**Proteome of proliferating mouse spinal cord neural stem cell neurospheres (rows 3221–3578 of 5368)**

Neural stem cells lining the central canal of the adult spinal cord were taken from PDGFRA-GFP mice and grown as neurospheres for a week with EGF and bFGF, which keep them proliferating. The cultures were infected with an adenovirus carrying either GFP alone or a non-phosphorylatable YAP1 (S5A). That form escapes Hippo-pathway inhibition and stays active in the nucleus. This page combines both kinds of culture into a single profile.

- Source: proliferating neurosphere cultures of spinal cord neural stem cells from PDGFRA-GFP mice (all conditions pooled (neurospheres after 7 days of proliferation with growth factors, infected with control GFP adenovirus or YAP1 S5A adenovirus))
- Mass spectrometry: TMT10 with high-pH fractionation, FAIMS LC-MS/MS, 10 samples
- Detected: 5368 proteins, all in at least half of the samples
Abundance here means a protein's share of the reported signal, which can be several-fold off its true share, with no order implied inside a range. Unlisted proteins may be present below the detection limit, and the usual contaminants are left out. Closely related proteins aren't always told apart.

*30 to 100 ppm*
Alanine--tRNA ligase, mitochondrial (Aars2) [Q14CH7]; ATP-binding cassette sub-family C member 4 (Abcc4) [E9Q236]; (Lyso)-N-acylphosphatidylethanolamine lipase (Abhd4) [Q8VD66]; Protein Abitram (Abitram) [Q80ZQ9]; Arf-GAP with coiled-coil, ANK repeat and PH domain-containing protein 2 (Acap2) [Q6ZQK5]; Acyl-CoA-binding domain-containing protein 5 (Acbd5) [Q5XG73]; Lysophosphatidic acid phosphatase type 6 (Acp6) [Q8BP40]; Disintegrin and metalloproteinase domain-containing protein 10 (Adam10) [O35598]; Disintegrin and metalloproteinase domain-containing protein 12 (Adam12) [Q61824]; Double-stranded RNA-specific adenosine deaminase (Adar) [Q99MU3]; Adhesion G protein-coupled receptor L2 (Adgrl2) [Q8JZZ7]; Arf-GAP with GTPase, ANK repeat and PH domain-containing protein 1 (Agap1) [Q8BXK8].
1-acyl-sn-glycerol-3-phosphate acyltransferase epsilon (Agpat5) [Q9D1E8]; Activator of 90 kDa heat shock protein ATPase homolog 2 (Ahsa2) [Q8N9S3]; A-kinase anchor protein 13 (Akap13) [E9Q394]; Aldo-keto reductase family 1 member C13 (Akr1c13) [Q8VC28]; Mineralization regulator ANKH (Ankh) [Q9JHZ2]; Serine/threonine-protein phosphatase 6 regulatory ankyrin repeat subunit A (Ankrd28) [Q505D1]; Annexin A11 (Anxa11) [P97384]; Annexin A3 (Anxa3) [O35639]; Annexin A4 (Anxa4) [P97429]; Aldehyde oxidase 1 (Aox1) [O54754]; Apoptotic protease-activating factor 1 (Apaf1) [O88879]; Adipocyte plasma membrane-associated protein (Apmap) [Q9D7N9].
Rho GTPase-activating protein 17 (Arhgap17) [Q3UIA2]; AT-rich interactive domain-containing protein 2 (Arid2) [E9Q7E2]; AT-rich interactive domain-containing protein 4A (Arid4a) [F8VPQ2]; ADP-ribosylation factor-like protein 10 (Arl10) [Q9QXJ4]; Arginyl-tRNA--protein transferase 1 (Ate1) [Q9Z2A5]; Activating transcription factor 7-interacting protein 1 (Atf7ip) [Q7TT18]; Autophagy protein 5 (Atg5) [Q99J83]; Ubiquitin-like modifier-activating enzyme ATG7 (Atg7) [Q9D906]; Sodium/potassium-transporting ATPase subunit beta-1 (Atp1b1) [P14094]; Lipid droplet-regulating VLDL assembly factor AUP1 (Aup1) [P70295]; Aurora kinase B (Aurkb) [O70126]; B-cell receptor-associated protein 29 (Bcap29) [Q61334].
Breast cancer anti-estrogen resistance protein 1 (Bcar1) [Q61140]; Branched-chain-amino-acid aminotransferase, mitochondrial (Bcat2) [O35855]; B-cell CLL/lymphoma 7 protein family member B (Bcl7b) [Q921K9]; Ribosome biogenesis protein BOP1 (Bop1) [P97452]; Cell adhesion molecule 2 (Cadm2) [Q8BLQ9]; Guided entry of tail-anchored proteins factor CAMLG (Camlg) [P49070]; Calmodulin-regulated spectrin-associated protein 1 (Camsap1) [A2AHC3]; Protein CASC3 (Casc3) [Q8K3W3]; Caveolae-associated protein 2 (Cavin2) [Q63918]; E3 SUMO-protein ligase CBX4 (Cbx4) [O55187]; Coiled-coil and C2 domain-containing protein 1B (Cc2d1b) [Q8BRN9]; Coiled-coil domain-containing protein 43 (Ccdc43) [Q9CR29].
Pre-mRNA-processing factor 17 (Cdc40) [Q9DC48]; Cdc42 effector protein 1 (Cdc42ep1) [Q91W92]; Cyclin-dependent kinase 6 (Cdk6) [Q64261]; Centrosomal protein of 41 kDa (Cep41) [Q99NF3]; Centrosomal protein of 97 kDa (Cep97) [Q9CZ62]; Complement factor I (Cfi) [Q61129]; Chromatin assembly factor 1 subunit B (Chaf1b) [Q9D0N7]; Chromosome alignment-maintaining phosphoprotein 1 (Champ1) [Q8K327]; Charged multivesicular body protein 1B2 (Chmp1b2/Chmp1b1) [Q9CQD4]; Cytoskeleton-associated protein 2 (Ckap2) [Q3V1H1]; Cyclin-dependent kinases regulatory subunit 2 (Cks2) [P56390]; Chloride intracellular channel protein 5 (Clic5) [Q8BXK9].
CAP-Gly domain-containing linker protein 1 (Clip1) [Q922J3]; CCR4-NOT transcription complex subunit 2 (Cnot2) [Q8C5L3]; CB1 cannabinoid receptor-interacting protein 1 (Cnrip1) [Q5M8N0]; Conserved oligomeric Golgi complex subunit 5 (Cog5) [Q8C0L8]; Collagen type V alpha 3 chain (Col5a3) [Q9JLI2]; COMM domain-containing protein 5 (Commd5) [Q8R395]; Coronin-7 (Coro7) [Q9D2V7]; Cytochrome c oxidase subunit 7C, mitochondrial (Cox7c) [P17665]; Cytoplasmic polyadenylation element-binding protein 4 (Cpeb4) [Q7TN98]; Crooked neck-like protein 1 (Crnkl1) [P63154]; Cystatin-B (Cstb) [Q62426]; Dipeptidyl peptidase 1 (Ctsc) [P97821].
CWF19-like protein 1 (Cwf19l1) [Q8CI33]; Cytohesin-2 (Cyth2) [P63034]; Dolichyl-diphosphooligosaccharide--protein glycosyltransferase subunit DAD1 (Dad1) [P61804]; Death-associated protein kinase 3 (Dapk3) [O54784]; DDB1- and CUL4-associated factor 13 (Dcaf13) [Q6PAC3]; Dynactin subunit 6 (Dctn6) [Q9WUB4]; Probable ATP-dependent RNA helicase DDX10 (Ddx10) [Q80Y44]; ATP-dependent RNA helicase DDX24 (Ddx24) [Q9ESV0]; ATP-dependent RNA helicase DDX54 (Ddx54) [Q8K4L0]; Diacylglycerol kinase zeta (Dgkz) [Q80UP3]; Dehydrogenase/reductase SDR family member 7 (Dhrs7) [Q9CXR1]; ATP-dependent RNA helicase DHX33 (Dhx33) [Q80VY9].
DIS3-like exonuclease 2 (Dis3l2) [Q8CI75]; DnaJ homolog subfamily B member 6 (Dnajb6) [O54946]; DnaJ homolog subfamily C member 16 (Dnajc16) [Q80TN4]; Dedicator of cytokinesis protein 11 (Dock11) [A2AF47]; Dual serine/threonine and tyrosine protein kinase (Dstyk) [Q6XUX1]; Cytoplasmic dynein 2 heavy chain 1 (Dync2h1) [Q45VK7]; Dynein light chain roadblock-type 1 (Dynlrb1) [P62627]; Protein ecdysoneless homolog (Ecd) [Q9CS74]; Enhancer of mRNA-decapping protein 3 (Edc3) [Q8K2D3]; Elongator complex protein 5 (Elp5) [Q99L85]; Echinoderm microtubule-associated protein-like 1 (Eml1) [Q05BC3]; E1A-binding protein p400 (Ep400) [Q8CHI8].
DNA repair endonuclease XPF (Ercc4) [Q9QZD4]; ERO1-like protein alpha (Ero1a) [Q8R180]; ESF1 homolog (Esf1) [Q3V1V3]; Exocyst complex component 1 (Exoc1) [Q8R3S6]; Exosome complex component MTR3 (Exosc6) [Q8BTW3]; Exostosin-like 2 (Extl2) [Q9ES89]; Fas apoptotic inhibitory molecule 1 (Faim) [Q9WUD8]; Protein FAM107B (Fam107b) [Q3TGF2]; Protein FAM177A1 (Fam177a1) [Q8BR63]; Protein FAM210A (Fam210a) [Q8BGY7]; Protein FAM3C (Fam3c) [Q91VU0]; Fatty acyl-CoA reductase 1 (Far1) [Q922J9].
FERM, ARHGEF and pleckstrin domain-containing protein 2 (Farp2) [Q91VS8]; Fibulin-2 (Fbln2) [P37889]; Fibrillin-1 (Fbn1) [Q61554]; F-box only protein 21 (Fbxo21) [Q8VDH1]; F-box only protein 3 (Fbxo3) [Q9DC63]; Adrenodoxin, mitochondrial (Fdx1) [P46656]; NADPH:adrenodoxin oxidoreductase, mitochondrial (Fdxr) [Q61578]; FHF complex subunit HOOK interacting protein 2A (Fhip2a) [Q8CDM8]; Four and a half LIM domains protein 2 (Fhl2) [O70433]; Forkhead box protein K2 (Foxk2) [Q3UCQ1]; FUN14 domain-containing protein 2 (Fundc2) [Q9D6K8]; Gamma-aminobutyric acid receptor-associated protein (Gabarap) [Q9DCD6].
H/ACA ribonucleoprotein complex subunit 1 (Gar1) [Q9CY66]; Gem (Nuclear organelle) associated protein 4 (Gemin4) [Q6P6L6]; ADP-ribosylation factor-binding protein GGA1 (Gga1) [Q8R0H9]; DNA replication complex GINS protein SLD5 (Gins4) [Q99LZ3]; mRNA export factor GLE1 (Gle1) [Q8R322]; Glutaredoxin-2, mitochondrial (Glrx2) [Q923X4]; Glycosyltransferase 8 domain-containing protein 1 (Glt8d1) [Q6NSU3]; Golgin subfamily A member 5 (Golga5) [Q9QYE6]; Glutathione peroxidase 1 (Gpx1) [P11352]; Glycogen synthase kinase-3 alpha (Gsk3a) [Q2NL51]; General transcription factor 3C polypeptide 2 (Gtf3c2) [Q8BL74]; G2 and S phase-expressed protein 1 (Gtse1) [Q8R080].
Host cell factor 2 (Hcfc2) [Q9D968]; Protein deacetylase HDAC6 (Hdac6) [Q9Z2V5]; HEAT repeat-containing protein 1 (Heatr1) [G3X9B1]; HEAT repeat-containing protein 5A (Heatr5a) [Q5PRF0]; HEAT repeat-containing protein 5B (Heatr5b) [Q8C547]; HECT-type E3 ubiquitin transferase (Herc1) [E9PZP8]; E3 ubiquitin-protein ligase HERC2 (Herc2) [Q4U2R1]; Adenosine 5'-monophosphoramidase HINT3 (Hint3) [Q9CPS6]; Heparan sulfate 2-O-sulfotransferase 1 (Hs2st1) [Q8R3H7]; Interferon-induced transmembrane protein 3 (Ifitm3) [Q9CQW9]; Intraflagellar transport protein 27 homolog (Ift27) [Q9D0P8]; NF-kappa-B essential modulator (Ikbkg) [O88522].
Inositol monophosphatase 2 (Impa2) [Q91UZ5]; Protein IMPACT (Impact) [O55091]; Type II inositol 1,4,5-trisphosphate 5-phosphatase (Inpp5b) [Q8K337]; Integrator complex subunit 10 (Ints10) [Q8K2A7]; Integrator complex subunit 14 (Ints14) [Q8R3P6]; Integrator complex subunit 5 (Ints5) [Q8CHT3]; Integrator complex subunit 6 (Ints6) [Q6PCM2]; Interferon regulatory factor 2-binding protein 2 (Irf2bp2) [E9Q1P8]; Insulin receptor substrate 2 (Irs2) [P81122]; Integrin alpha-1 (Itga1) [Q3V3R4]; Keratinocyte-associated transmembrane protein 2 (Kct2) [Q8K201]; BTB/POZ domain-containing protein KCTD5 (Kctd5) [Q8VC57].
Dyslexia-associated protein KIAA0319-like protein (Kiaa0319l) [Q8K135]; Kinesin-like protein KIF3B (Kif3b) [Q61771]; Kelch-like protein 22 (Klhl22) [Q99JN2]; Trans-L-3-hydroxyproline dehydratase (L3hypdh) [Q9CXA2]; LanC-like protein 2 (Lancl2) [Q9JJK2]; Ribosomal biogenesis protein LAS1L (Las1l) [A2BE28]; Serine/threonine-protein kinase LATS2 (Lats2) [Q7TSJ6]; Leucine carboxyl methyltransferase 1 (Lcmt1) [A2RTH5]; Legumain (Lgmn) [O89017]; LIM and cysteine-rich domains protein 1 (Lmcd1) [Q8VEE1]; Leucine-rich repeat and calponin homology domain-containing protein 2 (Lrch2) [Q3UMG5]; Low-density lipoprotein receptor-related protein 4 (Lrp4) [Q8VI56].
U6 snRNA-associated Sm-like protein LSm2 (Lsm2) [O35900]; U6 snRNA-associated Sm-like protein LSm8 (Lsm8) [Q6ZWM4]; Mastermind like transcriptional coactivator 2 (Maml2) [F6U238]; Dual specificity mitogen-activated protein kinase kinase 6 (Map2k6) [P70236]; Mitogen-activated protein kinase 3 (Mapk3) [Q63844]; Mitogen-activated protein kinase 9 (Mapk9) [Q9WTU6]; Mitochondrial antiviral-signaling protein (Mavs) [Q8VCF0]; Induced myeloid leukemia cell differentiation protein Mcl-1 homolog (Mcl1) [P97287]; Mapk-regulated corepressor-interacting protein 1 (Mcrip1) [Q3UGS4]; Mediator of RNA polymerase II transcription subunit 16 (Med16) [Q6PGF3]; 7SK snRNA methylphosphate capping enzyme (Mepce) [Q8K3A9]; Mex3 RNA binding family member A (Mex3a) [G3UYU0].
Major facilitator superfamily domain-containing protein 10 (Mfsd10) [Q9D2V8]; Mitotic deacetylase associated SANT domain protein (Mideas) [E9Q2I4]; Putative helicase MOV-10 (Mov10) [P23249]; Mannose-P-dolichol utilization defect 1 protein (Mpdu1) [Q9R0Q9]; Double-strand break repair protein MRE11 (Mre11) [Q61216]; MORF4 family-associated protein 1 (Mrfap1) [Q9CQL7]; Large ribosomal subunit protein uL16m (Mrpl16) [Q99N93]; Large ribosomal subunit protein uL22m (Mrpl22) [Q8BU88]; Large ribosomal subunit protein uL4m (Mrpl4) [Q9DCU6]; Large ribosomal subunit protein mL42 (Mrpl42) [Q9CPV3]; Large ribosomal subunit protein mL53 (Mrpl53) [Q9D1H8]; Small ribosomal subunit protein mS25 (Mrps25) [Q9D125].
Bifunctional methylenetetrahydrofolate dehydrogenase/cyclohydrolase 2, mitochondrial (Mthfd2l) [D3YZG8]; Protein MTSS 2 (Mtss2) [Q6P9S0]; Microsomal triglyceride transfer protein large subunit (Mttp) [O08601]; N-alpha-acetyltransferase 11 (Naa11) [Q3UX61]; NAD kinase 2, mitochondrial (Nadk2) [Q8C5H8]; Neuroblastoma amplified sequence (Nbas) [E9Q411]; Neurobeachin (Nbea) [Q9EPN1]; Condensin-2 complex subunit G2 (Ncapg2) [Q6DFV1]; Acyl carrier protein, mitochondrial (Ndufab1) [Q9CR21]; NADH dehydrogenase [ubiquinone] 1 alpha subcomplex assembly factor 4 (Ndufaf4) [Q9D1H6]; NADH dehydrogenase [ubiquinone] 1 beta subcomplex subunit 4 (Ndufb4) [Q9CQC7]; Negative elongation factor D (Nelfcd) [Q922L6].
Cysteine desulfurase (Nfs1) [Q9Z1J3]; Nuclear transcription factor Y subunit alpha (Nfya) [P23708]; Nucleoside diphosphate kinase 3 (Nme3) [Q9WV85]; Nucleolar complex protein 2 homolog (Noc2l) [Q9WV70]; Nucleolar complex protein 4 homolog (Noc4l) [Q8BHY2]; Nucleolar protein 16 (Nop16) [Q9CPT5]; Nitric oxide synthase-interacting protein (Nosip) [Q9D6T0]; Neuronal PAS domain-containing protein 3 (Npas3) [Q9QZQ0]; Histone-lysine N-methyltransferase NSD2 (Nsd2) [Q8BVE8]; 28S rRNA (cytosine-C(5))-methyltransferase (Nsun5) [Q8K4F6]; 7-methylguanosine phosphate-specific 5'-nucleotidase (Nt5c3b) [Q3UFY7]; N-terminal Xaa-Pro-Lys N-methyltransferase 1 (Ntmt1) [Q8R2U4].
BDNF/NT-3 growth factors receptor (Ntrk2) [P15209]; Protein odr-4 homolog (Odr4) [Q4PJX1]; 2-oxoglutarate dehydrogenase-like, mitochondrial (Ogdhl) [B2RXT3]; OTU domain-containing protein 4 (Otud4) [B2RRE7]; Polyadenylate-binding protein-interacting protein 1 (Paip1) [Q8VE62]; Peptidyl-glycine alpha-amidating monooxygenase (Pam) [P97467]; Partitioning defective 6 homolog gamma (Pard6g) [Q9JK84]; Protein mono-ADP-ribosyltransferase PARP3 (Parp3) [Q3ULW8]; PCNA-associated factor (Pclaf) [Q9CQX4]; Dual specificity calcium/calmodulin-dependent 3',5'-cyclic nucleotide phosphodiesterase 1A (Pde1a) [Q61481]; Protein disulfide-isomerase A5 (Pdia5) [Q921X9]; Profilin-2 (Pfn2) [Q9JJV2].
Geranylgeranyl transferase type-1 subunit beta (Pggt1b) [Q8BUY9]; Phosphorylated adapter RNA export protein (Phax) [Q9JJT9]; Phosphatidylinositol 4-phosphate 5-kinase type-1 alpha (Pip5k1a/Pip5k1c) [P70182]; 5'-3' exonuclease PLD3 (Pld3) [O35405]; Plasminogen receptor (KT) (Plgrkt) [Q9D3P8]; Phospholipid phosphatase 3 (Plpp3) [Q99JY8]; Polyamine-modulated factor 1 (Pmf1) [Q9CPV5]; Protein O-glucosyltransferase 1 (Poglut1) [Q8BYB9]; Protein O-glucosyltransferase 3 (Poglut3) [G5E897]; DNA-directed RNA polymerases I, II, and III subunit RPABC1 (Polr2e) [Q80UW8]; DNA-directed RNA polymerase II subunit RPB9 (Polr2i) [P60898]; POU domain, class 3, transcription factor 1 (Pou3f1/Pou3f2) [P21952].
Serine/threonine-protein phosphatase PP1-gamma catalytic subunit (Ppp1cc) [P63087]; Palmitoyl-protein thioesterase 1 (Ppt1) [O88531]; Major prion protein (Prnp) [P04925]; Exopolyphosphatase PRUNE1 (Prune1) [Q8BIW1]; Tyrosine-protein phosphatase non-receptor type 2 (Ptpn2) [Q06180]; Pumilio homolog 1 (Pum1) [Q80U78]; Mitochondrial protein C2orf69 homolog (Q9D9H8); Ras-related protein Rab-3A (Rab3a) [P63011]; Rab GTPase-binding effector protein 2 (Rabep2) [Q91WG2]; Geranylgeranyl transferase type-2 subunit beta (Rabggtb) [P53612]; Ral GTPase-activating protein subunit beta (Ralgapb) [Q8BQZ4]; Ras association (RalGDS/AF-6) and pleckstrin homology domains 1 (Raph1) [F2Z3U3].
Probable arginine--tRNA ligase, mitochondrial (Rars2) [Q3U186]; Probable RNA-binding protein 19 (Rbm19) [Q8R3C6]; Pre-mRNA-splicing factor RBM22 (Rbm22) [Q8BHS3]; RNA-binding protein 27 (Rbm27) [Q5SFM8]; RNA-binding protein 33 (Rbm33) [Q9CXK9]; RNA-binding protein 42 (Rbm42) [Q91V81]; REST corepressor 1 (Rcor1) [Q8CFE3]; Retinol dehydrogenase 14 (Rdh14) [Q9ERI6]; Riboflavin kinase (Rfk) [Q8CFV9]; Regulator of microtubule dynamics protein 1 (Rmdn1) [Q9DCV4]; RING finger protein 214 (Rnf214) [Q8BFU3]; Protein XRP2 (Rp2) [Q9EPK2].
RRP15-like protein (Rrp15) [Q9CYX7]; Ribosomal RNA-processing protein 7 homolog A (Rrp7a) [Q9D1C9]; Replication termination factor 2 (Rtf2) [Q99K95]; Reticulon-3 (Rtn3) [Q9ES97]; Sal-like protein 3 (Sall3) [Q62255]; Splicing factor, arginine/serine-rich 19 (Scaf1) [Q5U4C3]; Secretory carrier-associated membrane protein 1 (Scamp1) [Q8K021]; Secretory carrier-associated membrane protein 5 (Scamp5) [Q9JKD3]; Succinate dehydrogenase assembly factor 4, mitochondrial (Sdhaf4) [Q8BTE0]; SEC14-like protein 1 (Sec14l1) [A8Y5H7]; Small EDRK-rich factor 2 (Serf2) [P84102]; Histone-lysine N-methyltransferase SETD7 (Setd7) [Q8VHL1].
Splicing factor 3A subunit 2 (Sf3a2) [Q62203]; Protein Shroom3 (Shroom3) [Q9QXN0]; Tyrosine-protein phosphatase non-receptor type substrate 1 (Sirpa) [P97797]; Zinc transporter 7 (Slc30a7) [Q9JKN1]; Acetyl-coenzyme A transporter 1 (Slc33a1) [Q99J27]; Cationic amino acid transporter 2 (Slc7a2) [P18581]; Stromal membrane-associated protein 1 (Smap1) [Q91VZ6]; SWI/SNF-related matrix-associated actin-dependent regulator of chromatin subfamily D member 3 (Smarcd3) [Q6P9Z1]; Small nuclear ribonucleoprotein E (Snrpe) [P62305]; Sorting nexin-33 (Snx33) [Q4VAA7]; Extracellular superoxide dismutase [Cu-Zn] (Sod3) [O09164]; Sorbin and SH3 domain-containing protein 1 (Sorbs1) [Q62417].
Vinexin (Sorbs3) [Q9R1Z8]; SPARC-like protein 1 (Sparcl1) [P70663]; Spermatogenesis-associated serine-rich protein 2 (Spats2) [Q8K1N4]; Protein sprouty homolog 4 (Spry4) [Q9WTP2]; S1 RNA-binding domain-containing protein 1 (Srbd1) [Q497V5]; Translocon-associated protein subunit gamma (Ssr3) [Q9DCF9]; Double-stranded RNA-binding protein Staufen homolog 2 (Stau2) [Q8CJ67]; Serine/threonine-protein kinase 38 (Stk38) [Q91VJ4]; Striatin-4 (Strn4) [P58404]; Syntaxin-binding protein 3 (Stxbp3) [Q60770]; SURP and G-patch domain-containing protein 2 (Sugp2) [Q8CH09]; Inactive C-alpha-formylglycine-generating enzyme 2 (Sumf2) [Q8BPG6].
Transcription elongation factor SPT4-B (Supt4h1b/Supt4h1a) [Q9Z199]; Surfeit locus protein 6 (Surf6) [P70279]; Translational activator of cytochrome c oxidase 1 (Taco1) [Q8K0Z7]; Phosphatidate cytidylyltransferase, mitochondrial (Tamm41) [Q3TUH1]; TBC1 domain family member 10B (Tbc1d10b) [Q8BHL3]; Serine/threonine-protein kinase TBK1 (Tbk1) [Q9WUN2]; Transcription factor 4 (Tcf4) [Q60722]; Thy-1 membrane glycoprotein (Thy1) [P01831]; Protein timeless homolog (Timeless) [Q9R1X4]; Mitochondrial import inner membrane translocase subunit Tim13 (Timm13) [P62075]; Tight junction-associated protein 1 (Tjap1) [Q9DCD5]; Translation machinery-associated protein 7 (Tma7) [Q8K003].
Transmembrane emp24 domain-containing protein 1 (Tmed1) [Q3V009]; Transmembrane emp24 domain-containing protein 3 (Tmed3) [Q78IS1]; Voltage-gated monoatomic cation channel TMEM109 (Tmem109) [Q3UBX0]; Transmembrane protein 201 (Tmem201) [A2A8U2]; Transmembrane protein 205 (Tmem205) [Q91XE8]; Transmembrane protein 223 (Tmem223) [Q9CQE2]; Protein O-mannosyl-transferase TMTC3 (Tmtc3) [Q8BRH0]; Traf2 and NCK-interacting protein kinase (Tnik) [P83510]; 182 kDa tankyrase-1-binding protein (Tnks1bp1) [P58871]; Transportin-2 (Tnpo2) [Q99LG2]; Trophoblast glycoprotein (Tpbg) [Q9Z0L0]; E3 ubiquitin-protein ligase TRIM32 (Trim32) [Q8CH72].
tRNA (guanine(26)-N(2))-dimethyltransferase (Trmt1) [Q3TX08]; tRNA (guanine(27)-N(2))-dimethyltransferase (Trmt1l) [A2RSY6]; Tetratricopeptide repeat domain 13 (Ttc13) [A0A1L1SSC7]; Terminal uridylyltransferase 4 (Tut4) [B2RX14]; tRNA wybutosine-synthesizing protein 3 homolog (Tyw3) [Q8BSA9]; Ubiquitin-conjugating enzyme E2 A (Ube2a) [Q9Z255]; Ubiquitin-conjugating enzyme E2 D2 (Ube2d2) [P62838]; Ubiquitin-conjugating enzyme E2 S (Ube2s) [Q921J4]; Ubiquitin-like protein 7 (Ubl7) [Q91W67]; Ubiquitin-fold modifier 1 (Ufm1) [P61961]; Ubiquitin carboxyl-terminal hydrolase 3 (Usp3) [Q91W36]; Vesicle-associated membrane protein 2 (Vamp2) [P63044].
Vacuolar ATPase assembly protein VMA22 (Vma22) [Q8VE99]; Vacuolar protein sorting-associated protein 51 homolog (Vps51) [Q3UVL4]; Vesicle transport through interaction with t-SNAREs homolog 1B (Vti1b) [O88384]; WW domain-containing adapter protein with coiled-coil (Wac) [Q924H7]; WASH complex subunit 3 (Washc3) [Q9CR27]; WW domain-binding protein 4 (Wbp4) [Q61048]; WD repeat-containing protein 19 (Wdr19) [Q3UGF1]; tRNA (guanine-N(7)-)-methyltransferase non-catalytic subunit WDR4 (Wdr4) [Q9EP82]; WD repeat-containing protein 43 (Wdr43) [Q6ZQL4]; WD repeat-containing protein 70 (Wdr70) [Q3TWF6]; WD repeat-containing protein 89 (Wdr89) [Q9D0R9]; Protein KIBRA (Wwc1) [Q5SXA9].
Pre-mRNA-splicing factor SYF1 (Xab2) [Q9DCD2]; 5'-3' exoribonuclease 1 (Xrn1) [P97789]; Tyrosine-protein kinase Yes (Yes1) [Q04736]; Zinc finger CCCH-type antiviral protein 1 (Zc3hav1) [Q3UPF5]; Zinc finger protein 384 (Zfp384) [E9Q1A5]; Zinc finger matrin-type protein 2 (Zmat2) [Q9CPW7]; Zinc finger, MYND-type containing 8 (Zmynd8) [A2A484]; Zinc finger protein 219 (Znf219) [Q6IQX8]; E3 ubiquitin-protein ligase ZNF598 (Znf598) [Q80YR4]; Box C/D snoRNA protein 1 (Znhit6) [Q3UFB2].